== Mus musculus Q32M26 Uncharacterized protein C11orf87 homolog ==

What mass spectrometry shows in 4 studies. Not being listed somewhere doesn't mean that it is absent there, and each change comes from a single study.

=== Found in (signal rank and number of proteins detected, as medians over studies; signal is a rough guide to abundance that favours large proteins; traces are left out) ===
cerebral cortex: #4200 of 6900 (2 studies, 3900 to 4400)
cortical neurons: #5900 of 8600 (1 study)

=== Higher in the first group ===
IL-4 and IL-33 vs untreated — cultured primary mouse mast cells — 2.5-fold (n=4)
IgE, IL-4 and IL-33 vs untreated — cultured primary mouse mast cells — 2.8-fold (n=4)